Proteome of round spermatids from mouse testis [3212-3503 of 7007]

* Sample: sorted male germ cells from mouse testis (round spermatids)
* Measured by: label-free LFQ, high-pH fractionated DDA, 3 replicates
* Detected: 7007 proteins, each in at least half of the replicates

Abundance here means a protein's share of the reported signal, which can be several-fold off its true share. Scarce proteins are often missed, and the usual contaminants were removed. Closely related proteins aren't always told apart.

| gene name | protein id | name | share (ppm) |
| --- | --- | --- | --- |
| Shroom3 | Q9QXN0 | Protein Shroom3 | 23 |
| Crebbp | P45481 | Histone lysine acetyltransferase CREBBP | 23 |
| Abcb9 | Q9JJ59 | ABC-type oligopeptide transporter ABCB9 | 23 |
| Dnajc19 | Q9CQV7 | Mitochondrial import inner membrane translocase subunit TIM14 | 23 |
| Lman2l | P59481 | VIP36-like protein | 23 |
| Phrf1 | A6H619 | PHD and RING finger domain-containing protein 1 | 23 |
| Nbn | Q9R207 | Nibrin | 23 |
| Erc1 | Q99MI1 | ELKS/Rab6-interacting/CAST family member 1 | 23 |
| Rhbdd3 | Q8BP97 | Rhomboid domain-containing protein 3 | 23 |
| Aldh4a1 | Q8CHT0 | Delta-1-pyrroline-5-carboxylate dehydrogenase, mitochondrial | 23 |
| Mrps9 | Q9D7N3 | Small ribosomal subunit protein uS9m | 23 |
| Plekhf2 | Q91WB4 | Pleckstrin homology domain-containing family F member 2 | 23 |
| Dpysl2 | O08553 | Dihydropyrimidinase-related protein 2 | 23 |
| Vps16 | Q920Q4 | Vacuolar protein sorting-associated protein 16 homolog | 23 |
| Gna11 | P21278 | Guanine nucleotide-binding protein subunit alpha-11 | 23 |
| Slc41a3 | Q921R8 | Solute carrier family 41 member 3 | 23 |
| Alms1 | Q8K4E0 | Centrosome-associated protein ALMS1 | 23 |
| Acd | Q5EE38 | Adrenocortical dysplasia protein | 23 |
| Mrps26 | Q80ZS3 | Small ribosomal subunit protein mS26 | 23 |
| Tma16 | Q9CR02 | Translation machinery-associated protein 16 | 23 |
| Zscan21 | Q07231 | Zinc finger and SCAN domain-containing protein 21 | 23 |
| Triobp | Q99KW3 | TRIO and F-actin-binding protein | 22 |
| Armc9 | Q9D2I5 | LisH domain-containing protein ARMC9 | 22 |
| Syvn1 | Q9DBY1 | E3 ubiquitin-protein ligase synoviolin | 22 |
| Bpnt2 | Q80V26 | Golgi-resident adenosine 3',5'-bisphosphate 3'-phosphatase | 22 |
| Mdp1 | Q9D967 | Magnesium-dependent phosphatase 1 | 22 |
| Gatad2b | Q8VHR5 | Transcriptional repressor p66-beta | 22 |
| Syf2 | Q9D198 | Pre-mRNA-splicing factor SYF2 | 22 |
| Dhrs11 | Q3U0B3 | Dehydrogenase/reductase SDR family member 11 | 22 |
| Rbm28 | Q8CGC6 | RNA-binding protein 28 | 22 |
| Ctbp2 | P56546 | C-terminal-binding protein 2 | 22 |
| Plekhh1 | Q80TI1 | Pleckstrin homology domain-containing family H member 1 | 22 |
| Ssbp1 | Q9CYR0 | Single-stranded DNA-binding protein, mitochondrial | 22 |
| Alg9 | Q8VDI9 | Alpha-1,2-mannosyltransferase ALG9 | 22 |
| Spg11 | Q3UHA3 | Spatacsin | 22 |
| Exosc4 | Q921I9 | Exosome complex component RRP41 | 22 |
| Rangrf | Q9JIB0 | Ran guanine nucleotide release factor | 22 |
| Kpna1 | Q60960 | Importin subunit alpha-5 | 22 |
| Chtf18 | Q8BIW9 | Chromosome transmission fidelity protein 18 homolog | 22 |
| Polr2g | P62488 | DNA-directed RNA polymerase II subunit RPB7 | 22 |
| Abitram | Q80ZQ9 | Protein Abitram | 22 |
| Leng8 | Q8CBY3 | Leukocyte receptor cluster member 8 homolog | 22 |
| Gnl3 | Q8CI11 | Guanine nucleotide-binding protein-like 3 | 22 |
| Znf622 | Q91VY9 | Cytoplasmic 60S subunit biogenesis factor ZNF622 | 22 |
| Nucb2 | P81117 | Nucleobindin-2 | 22 |
| Fbxo4 | Q8CHQ0 | F-box only protein 4 | 22 |
| Tmem126a | Q9D8Y1 | Transmembrane protein 126A | 22 |
| Gcfc2 | Q8BKT3 | Intron Large complex component GCFC2 | 22 |
| Vps50 | Q8CI71 | Syndetin | 22 |
| Aatf | Q9JKX4 | Protein AATF | 22 |
| Slc47a2 | Q3V050 | Multidrug and toxin extrusion protein 2 | 22 |
| Hcfc2 | Q9D968 | Host cell factor 2 | 22 |
| Sptlc2 | P97363 | Serine palmitoyltransferase 2 | 22 |
| Blm | O88700 | RecQ-like DNA helicase BLM | 22 |
| Ccnb2 | P30276 | G2/mitotic-specific cyclin-B2 | 22 |
| Cetn3 | O35648 | Centrin-3 | 22 |
| Trappc13 | Q3TIR1 | Trafficking protein particle complex subunit 13 | 22 |
| Mrps7 | Q80X85 | Small ribosomal subunit protein uS7m | 22 |
| Emc2 | Q9CRD2 | ER membrane protein complex subunit 2 | 22 |
| Dpy30 | Q99LT0 | Protein dpy-30 homolog | 22 |
| Ncor2 | Q9WU42 | Nuclear receptor corepressor 2 | 22 |
| Echdc1 | Q9D9V3 | Ethylmalonyl-CoA decarboxylase | 22 |
| Gramd1c | Q8CI52 | Protein Aster-C | 22 |
| Exoc7 | O35250 | Exocyst complex component 7 | 22 |
| Rnf220 | Q6PDX6 | E3 ubiquitin-protein ligase Rnf220 | 22 |
| Gcc1 | Q9D4H2 | GRIP and coiled-coil domain-containing protein 1 | 22 |
| Yif1a | Q91XB7 | Protein YIF1A | 22 |
| Abhd11 | Q8K4F5 | sn-1-specific diacylglycerol lipase ABHD11 | 22 |
| Dtd1 | Q9DD18 | D-aminoacyl-tRNA deacylase 1 | 22 |
| Ift70a2 | A2AKQ8 | Intraflagellar transport protein 70A2 | 22 |
| Sh2b1 | Q91ZM2 | SH2B adapter protein 1 | 22 |
| Terf2ip | Q91VL8 | Telomeric repeat-binding factor 2-interacting protein 1 | 22 |
| Vrk2 | Q8BN21 | Serine/threonine-protein kinase VRK2 | 22 |
| Exosc6 | Q8BTW3 | Exosome complex component MTR3 | 22 |
| Mrps35 | Q8BJZ4 | Small ribosomal subunit protein mS35 | 22 |
| Yes1 | Q04736 | Tyrosine-protein kinase Yes | 22 |
| Prss46 | Q5M8S2 | Serine protease 46 | 22 |
| Scai | Q8C8N2 | Protein SCAI | 22 |
| Akirin2 | B1AXD8 | Akirin-2 | 22 |
| Rock1 | P70335 | Rho-associated protein kinase 1 | 22 |
| Antkmt | Q501J2 | Adenine nucleotide translocase lysine N-methyltransferase | 22 |
| Gtf2h5 | Q8K2X8 | General transcription factor IIH subunit 5 | 21 |
| Cpeb2 | Q812E0 | Cytoplasmic polyadenylation element-binding protein 2 | 21 |
| Spast | Q9QYY8 | Spastin | 21 |
| Pepd | Q11136 | Xaa-Pro dipeptidase | 21 |
| Atf7ip2 | Q3UL97 | Activating transcription factor 7-interacting protein 2 | 21 |
| Golph3 | Q9CRA5 | Golgi phosphoprotein 3 | 21 |
| Cep78 | Q6IRU7 | Centrosomal protein of 78 kDa | 21 |
| Paat | Q9D2Q3 | ATPase PAAT | 21 |
| Txn2 | P97493 | Thioredoxin, mitochondrial | 21 |
| Slbp | P97440 | Histone RNA hairpin-binding protein | 21 |
| Axdnd1 | Q3UZ57 | Axonemal dynein light chain domain-containing protein 1 | 21 |
| Szrd1 | Q6NXN1 | SUZ RNA-binding domain-containing | 21 |
| Scaf1 | Q5U4C3 | Splicing factor, arginine/serine-rich 19 | 21 |
| Taok1 | Q5F2E8 | Serine/threonine-protein kinase TAO1 | 21 |
| Amacr | O09174 | Alpha-methylacyl-CoA racemase | 21 |
| Trim37 | Q6PCX9 | E3 ubiquitin-protein ligase TRIM37 | 21 |
| Ccdc73 | Q8CDM4 | Coiled-coil domain-containing protein 73 | 21 |
| Papolg | Q6PCL9 | Poly(A) polymerase gamma | 21 |
| Exosc8 | Q9D753 | Exosome complex component RRP43 | 21 |
| Pex11b | Q9Z210 | Peroxisomal membrane protein 11B | 21 |
| Armc10 | Q9D0L7 | Armadillo repeat-containing protein 10 | 21 |
| Timm23 | Q9WTQ8 | Mitochondrial import inner membrane translocase subunit Tim23 | 21 |
| Rbm3 | O89086 | RNA-binding protein 3 | 21 |
| Ctdspl2 | Q8BG15 | CTD small phosphatase-like protein 2 | 21 |
| Babam2 | Q8K3W0 | BRISC and BRCA1-A complex member 2 | 21 |
| Alg8 | Q6P8H8 | Dolichyl pyrophosphate Glc1Man9GlcNAc2 alpha-1,3-glucosyltransferase | 21 |
| Top3a | O70157 | DNA topoisomerase 3-alpha | 21 |
| Unc45a | Q99KD5 | Protein unc-45 homolog A | 21 |
| Atg5 | Q99J83 | Autophagy protein 5 | 21 |
| Rrp1b | Q91YK2 | Ribosomal RNA processing protein 1 homolog B | 21 |
| Ddx27 | Q921N6 | Probable ATP-dependent RNA helicase DDX27 | 21 |
| Coq7 | P97478 | NADPH-dependent 3-demethoxyubiquinone 3-hydroxylase, mitochondrial | 21 |
| Dlgap5 | Q8K4R9 | Disks large-associated protein 5 | 21 |
| Cnpy4 | Q8BQ47 | Protein canopy homolog 4 | 21 |
| Cfap43 | E9Q7R9 | Cilia- and flagella-associated protein 43 | 21 |
| Ostf1 | Q62422 | Osteoclast-stimulating factor 1 | 21 |
| Flad1 | Q8R123 | FAD synthase | 21 |
| Tbc1d17 | Q8BYH7 | TBC1 domain family member 17 | 21 |
| Exosc7 | Q9D0M0 | Exosome complex exonuclease RRP42 | 21 |
| Numb | Q9QZS3 | Protein numb homolog | 21 |
| Fra10ac1 | Q8BP78 | Protein FRA10AC1 homolog | 21 |
| Pus7 | Q91VU7 | Pseudouridylate synthase 7 homolog | 21 |
| Med23 | Q80YQ2 | Mediator of RNA polymerase II transcription subunit 23 | 21 |
| Med28 | Q920D3 | Mediator of RNA polymerase II transcription subunit 28 | 21 |
| Chka | O54804 | Choline kinase alpha | 21 |
| Ago2 | Q8CJG0 | Protein argonaute-2 | 21 |
| Dnajc17 | Q91WT4 | DnaJ homolog subfamily C member 17 | 21 |
| Rcor3 | Q6PGA0 | REST corepressor 3 | 21 |
| Usp26 | Q99MX1 | Ubiquitin carboxyl-terminal hydrolase 26 | 21 |
| Mrps25 | Q9D125 | Small ribosomal subunit protein mS25 | 21 |
| Mphosph10 | Q810V0 | U3 small nucleolar ribonucleoprotein protein MPP10 | 21 |
| Kat8 | Q9D1P2 | Histone acetyltransferase KAT8 | 21 |
| Ccny | Q8BGU5 | Cyclin-Y | 21 |
| Tnrc6c | Q3UHC0 | Trinucleotide repeat-containing gene 6C protein | 21 |
| Mrps30 | Q9D0G0 | Large ribosomal subunit protein mL65 | 21 |
| Nsrp1 | Q5NCR9 | Nuclear speckle splicing regulatory protein 1 | 21 |
| Stpg4 | Q9DAG5 | Protein STPG4 | 21 |
| Ube2q1 | Q7TSS2 | Ubiquitin-conjugating enzyme E2 Q1 | 21 |
| Cchcr1 | Q8K2I2 | Coiled-coil alpha-helical rod protein 1 | 21 |
| Lrriq4 | A6H6A4 | Leucine-rich repeat and IQ domain-containing protein 4 | 21 |
| Larp4 | Q8BWW4 | La-related protein 4 | 21 |
| Smyd5 | Q3TYX3 | Protein-lysine N-trimethyltransferase SMYD5 | 21 |
| Golm2 | Q6P2L7 | Protein GOLM2 | 20 |
| Pex11g | Q6P6M5 | Peroxisomal membrane protein 11C | 20 |
| Txndc17 | Q9CQM5 | Thioredoxin domain-containing protein 17 | 20 |
| Rogdi | Q3TDK6 | Protein rogdi homolog | 20 |
| Fbxo22 | Q78JE5 | F-box only protein 22 | 20 |
| Txnl4a | P83877 | Thioredoxin-like protein 4A | 20 |
| Mthfr | Q9WU20 | Methylenetetrahydrofolate reductase (NADPH) | 20 |
| Taf8 | Q9EQH4 | Transcription initiation factor TFIID subunit 8 | 20 |
| Ccdc38 | Q8CDN8 | Coiled-coil domain-containing protein 38 | 20 |
| Cdk8 | Q8R3L8 | Cyclin-dependent kinase 8 | 20 |
| Lrriq1 | Q0P5X1 | Leucine-rich repeat- and IQ domain-containing protein 1 | 20 |
| Tmem190 | Q9D2E9 | Transmembrane protein 190 | 20 |
| Tsnaxip1 | Q99P25 | Translin-associated factor X-interacting protein 1 | 20 |
| Uap1l1 | Q3TW96 | UDP-N-acetylhexosamine pyrophosphorylase-like protein 1 | 20 |
| Stkld1 | Q80YS9 | Serine/threonine kinase-like domain-containing protein STKLD1 | 20 |
| Arf6 | P62331 | ADP-ribosylation factor 6 | 20 |
| Srm | Q64674 | Spermidine synthase | 20 |
| Rad51ap1 | Q8C551 | RAD51-associated protein 1 | 20 |
| Efhd2 | Q9D8Y0 | EF-hand domain-containing protein D2 | 20 |
| Reep4 | Q8K072 | Receptor expression-enhancing protein 4 | 20 |
| Q9D937 | Q9D937 | Uncharacterized protein C11orf98 homolog | 20 |
| Crip2 | Q9DCT8 | Cysteine-rich protein 2 | 20 |
| Rufy3 | Q9D394 | Protein RUFY3 | 20 |
| Fhod1 | Q6P9Q4 | FH1/FH2 domain-containing protein 1 | 20 |
| Git2 | Q9JLQ2 | ARF GTPase-activating protein GIT2 | 20 |
| Cotl1 | Q9CQI6 | Coactosin-like protein | 20 |
| Afg3l1 | Q920A7 | Mitochondrial inner membrane m-AAA protease component AFG3L1 | 20 |
| Vasp | P70460 | Vasodilator-stimulated phosphoprotein | 20 |
| Neurl4 | Q5NCX5 | Neuralized-like protein 4 | 20 |
| Suz12 | Q80U70 | Polycomb protein Suz12 | 20 |
| Ythdf1 | P59326 | YTH domain-containing family protein 1 | 20 |
| Gnai3 | Q9DC51 | Guanine nucleotide-binding protein G(i) subunit alpha-3 | 20 |
| Aar2 | Q9D2V5 | Protein AAR2 homolog | 20 |
| Kif5a | P33175 | Kinesin heavy chain isoform 5A | 20 |
| Chmp7 | Q8R1T1 | Charged multivesicular body protein 7 | 20 |
| Lpp | Q8BFW7 | Lipoma-preferred partner homolog | 20 |
| Gstz1 | Q9WVL0 | Maleylacetoacetate isomerase | 20 |
| Rmi1 | Q9D4G9 | RecQ-mediated genome instability protein 1 | 20 |
| Ap1s1 | P61967 | AP-1 complex subunit sigma-1A | 20 |
| Spc24 | Q9D083 | Kinetochore protein Spc24 | 20 |
| Pitpnb | P53811 | Phosphatidylinositol transfer protein beta isoform | 20 |
| Cdc20 | Q9JJ66 | Cell division cycle protein 20 homolog | 20 |
| C2cd5 | Q7TPS5 | C2 domain-containing protein 5 | 20 |
| Pkmyt1 | Q9ESG9 | Membrane-associated tyrosine- and threonine-specific cdc2-inhibitory kinase | 20 |
| Zgpat | Q8VDM1 | Zinc finger CCCH-type with G patch domain-containing protein | 20 |
| Polr3b | P59470 | DNA-directed RNA polymerase III subunit RPC2 | 20 |
| Abcd3 | P55096 | ATP-binding cassette sub-family D member 3 | 20 |
| Pum3 | Q8BKS9 | Pumilio homolog 3 | 20 |
| Aacs | Q9D2R0 | Acetoacetyl-CoA synthetase | 20 |
| Fam170a | Q66LM6 | Protein FAM170A | 20 |
| Ccdc181 | Q80ZU5 | Coiled-coil domain-containing protein 181 | 20 |
| Kif17 | Q99PW8 | Kinesin-like protein KIF17 | 20 |
| Sars2 | Q9JJL8 | Serine--tRNA ligase, mitochondrial | 20 |
| Cyb5r1 | Q9DB73 | NADH-cytochrome b5 reductase 1 | 20 |
| Luc7l | Q9CYI4 | Putative RNA-binding protein Luc7-like 1 | 20 |
| Tctn2 | Q2MV57 | Tectonic-2 | 20 |
| Chchd4 | Q8VEA4 | Mitochondrial intermembrane space import and assembly protein 40 | 20 |
| Rbbp5 | Q8BX09 | Retinoblastoma-binding protein 5 | 20 |
| Lypd4 | Q8BVP6 | Ly6/PLAUR domain-containing protein 4 | 20 |
| Rnf7 | Q9WTZ1 | RING-box protein 2 | 20 |
| Rdh14 | Q9ERI6 | Retinol dehydrogenase 14 | 20 |
| Tspyl5 | Q69ZB3 | Testis-specific Y-encoded-like protein 5 | 20 |
| Abhd17b | Q7M759 | Alpha/beta hydrolase domain-containing protein 17B | 20 |
| Slc39a6 | Q8C145 | Zinc transporter ZIP6 | 20 |
| Ints10 | Q8K2A7 | Integrator complex subunit 10 | 20 |
| Acy1 | Q99JW2 | Aminoacylase-1 | 20 |
| Dgcr8 | Q9EQM6 | Microprocessor complex subunit DGCR8 | 19 |
| Hikeshi | Q9DD02 | Protein Hikeshi | 19 |
| Alg2 | Q9DBE8 | Alpha-1,3/1,6-mannosyltransferase ALG2 | 19 |
| Tbrg4 | Q91YM4 | FAST kinase domain-containing protein 4 | 19 |
| Raf1 | Q99N57 | RAF proto-oncogene serine/threonine-protein kinase | 19 |
| Abcb7 | Q61102 | Iron-sulfur clusters transporter ABCB7, mitochondrial | 19 |
| Bcs1l | Q9CZP5 | Mitochondrial chaperone BCS1 | 19 |
| Mrpl45 | Q9D0Q7 | Large ribosomal subunit protein mL45 | 19 |
| Med26 | Q7TN02 | Mediator of RNA polymerase II transcription subunit 26 | 19 |
| Trank1 | Q8BV79 | TPR and ankyrin repeat-containing protein 1 | 19 |
| Uxs1 | Q91XL3 | UDP-glucuronic acid decarboxylase 1 | 19 |
| Mrpl3 | Q99N95 | Large ribosomal subunit protein uL3m | 19 |
| Atp6ap1 | Q9R1Q9 | V-type proton ATPase subunit S1 | 19 |
| Klhl10 | Q9D5V2 | Kelch-like protein 10 | 19 |
| Rmnd5a | Q80YQ8 | E3 ubiquitin-protein ligase RMND5A | 19 |
| Chmp1b1 | Q99LU0 | Charged multivesicular body protein 1B1 | 19 |
| Rcor1 | Q8CFE3 | REST corepressor 1 | 19 |
| Atp6v0a2 | P15920 | V-type proton ATPase 116 kDa subunit a 2 | 19 |
| Sh3bgrl3 | Q91VW3 | SH3 domain-binding glutamic acid-rich-like protein 3 | 19 |
| Prpf38a | Q4FK66 | Pre-mRNA-splicing factor 38A | 19 |
| Otud6a | Q6IE21 | OTU domain-containing protein 6A | 19 |
| Mrps2 | Q924T2 | Small ribosomal subunit protein uS2m | 19 |
| Colgalt1 | Q8K297 | Procollagen galactosyltransferase 1 | 19 |
| Acyp2 | P56375 | Acylphosphatase-2 | 19 |
| Wdr90 | Q6ZPG2 | WD repeat-containing protein 90 | 19 |
| Sdcbp | O08992 | Syntenin-1 | 19 |
| Mx1 | P09922 | Interferon-induced GTP-binding protein Mx1 | 19 |
| Znf281 | Q99LI5 | Zinc finger protein 281 | 19 |
| Mrps23 | Q8VE22 | Small ribosomal subunit protein mS23 | 19 |
| Osbpl11 | Q8CI95 | Oxysterol-binding protein-related protein 11 | 19 |
| Nras | P08556 | GTPase NRas | 19 |
| Tpgs2 | Q66JT5 | Tubulin polyglutamylase complex subunit 2 | 19 |
| Dpf2 | Q61103 | Zinc finger protein ubi-d4 | 19 |
| Rcl1 | Q9JJT0 | RNA 3'-terminal phosphate cyclase-like protein | 19 |
| Agtrap | Q9WVK0 | Type-1 angiotensin II receptor-associated protein | 19 |
| Gtf2a1l | Q8R4I4 | TFIIA-alpha and beta-like factor | 19 |
| Prkaa1 | Q5EG47 | 5'-AMP-activated protein kinase catalytic subunit alpha-1 | 19 |
| Wdr53 | Q9DB94 | WD repeat-containing protein 53 | 19 |
| Ak4 | Q9WUR9 | Adenylate kinase 4, mitochondrial | 19 |
| Gale | Q8R059 | UDP-glucose 4-epimerase | 19 |
| Stoml2 | Q99JB2 | Stomatin-like protein 2, mitochondrial | 19 |
| Qrsl1 | Q9CZN8 | Glutamyl-tRNA(Gln) amidotransferase subunit A, mitochondrial | 19 |
| Rnf25 | Q9QZR0 | E3 ubiquitin-protein ligase RNF25 | 19 |
| Sass6 | Q80UK7 | Spindle assembly abnormal protein 6 homolog | 19 |
| Cnn2 | Q08093 | Calponin-2 | 19 |
| Ndufa4 | Q62425 | Cytochrome c oxidase subunit NDUFA4 | 19 |
| Ipo13 | Q8K0C1 | Importin-13 | 19 |
| Gna13 | P27601 | Guanine nucleotide-binding protein subunit alpha-13 | 19 |
| Mob2 | Q8VI63 | MOB kinase activator 2 | 19 |
| Bdh1 | Q80XN0 | D-beta-hydroxybutyrate dehydrogenase, mitochondrial | 19 |
| Abhd14a | Q922Q6 | Protein ABHD14A | 19 |
| Gsto2 | Q8K2Q2 | Glutathione S-transferase omega-2 | 19 |
| Gm11992 | Q5SS90 | Uncharacterized protein C7orf57 homolog | 19 |
| Sun3 | Q5SS91 | SUN domain-containing protein 3 | 19 |
| Ccdc117 | Q6PB51 | Coiled-coil domain-containing protein 117 | 19 |
| Stn1 | Q8K2X3 | CST complex subunit STN1 | 19 |
| Bloc1s5 | Q8R015 | Biogenesis of lysosome-related organelles complex 1 subunit 5 | 19 |
| Tmem214 | Q8BM55 | Transmembrane protein 214 | 19 |
| Taf1 | Q80UV9 | Transcription initiation factor TFIID subunit 1 | 19 |
| Gemin2 | Q9CQQ4 | Gem-associated protein 2 | 19 |
| Slc27a4 | Q91VE0 | Long-chain fatty acid transport protein 4 | 19 |
| Senp8 | Q9D2Z4 | Sentrin-specific protease 8 | 19 |
| Dgat1 | Q9Z2A7 | Diacylglycerol O-acyltransferase 1 | 19 |
| Ciao3 | Q7TMW6 | Cytosolic iron-sulfur assembly component 3 | 19 |
| Dnajb4 | Q9D832 | DnaJ homolog subfamily B member 4 | 19 |
| Mms19 | Q9D071 | MMS19 nucleotide excision repair protein homolog | 19 |
| Rpgr | Q9R0X5 | X-linked retinitis pigmentosa GTPase regulator | 19 |
| Rint1 | Q8BZ36 | RAD50-interacting protein 1 | 19 |
| Orc2 | Q60862 | Origin recognition complex subunit 2 | 19 |
| Naa40 | Q8VE10 | N-alpha-acetyltransferase 40 | 19 |
| Eid3 | Q3V124 | EP300-interacting inhibitor of differentiation 3 | 19 |
| Mttp | O08601 | Microsomal triglyceride transfer protein large subunit | 19 |
| Mrpl11 | Q9CQF0 | Large ribosomal subunit protein uL11m | 19 |
| Crkl | P47941 | Crk-like protein | 19 |
| Sqstm1 | Q64337 | Sequestosome-1 | 19 |
| Tmx3 | Q8BXZ1 | Protein disulfide-isomerase TMX3 | 19 |
| Mtpap | Q9D0D3 | Poly(A) RNA polymerase, mitochondrial | 19 |
| Tmem11 | Q8BK08 | Transmembrane protein 11, mitochondrial | 18 |
| Timm29 | Q8BGX2 | Mitochondrial import inner membrane translocase subunit Tim29 | 18 |
| Znfx1 | Q8R151 | NFX1-type zinc finger-containing protein 1 | 18 |
| Chd5 | A2A8L1 | Chromodomain-helicase-DNA-binding protein 5 | 18 |
| Suco | Q8C341 | SUN domain-containing ossification factor | 18 |
| Asap1 | Q9QWY8 | Arf-GAP with SH3 domain, ANK repeat and PH domain-containing protein 1 | 18 |